# Sus scrofa SYNE1 nesprin-1

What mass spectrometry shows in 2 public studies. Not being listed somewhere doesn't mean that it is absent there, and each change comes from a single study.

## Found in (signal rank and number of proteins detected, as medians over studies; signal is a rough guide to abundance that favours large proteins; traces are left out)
airway leukocytes; no. 1200 of 2400 (1 study)
lung lower lobe; no. 1900 of 3200 (1 study)
lung upper lobe; no. 1900 of 2900 (1 study)